## GM1 d34:1

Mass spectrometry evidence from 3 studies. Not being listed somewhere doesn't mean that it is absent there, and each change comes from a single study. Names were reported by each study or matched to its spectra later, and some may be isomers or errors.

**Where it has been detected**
- HEK293 cells (Homo sapiens)	1 study
- CD8+ T cells (Mus musculus)	1 study
- brain (Mus musculus)	1 study

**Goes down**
- phosphoethanolamine (3 days) vs control medium, in activated OT-I CD8+ T cells from mice expanded in culture: 2.2x (n=5)
- phosphoethanolamine (5 days) vs control medium, in activated OT-I CD8+ T cells from mice expanded in culture: 2.4x (n=5)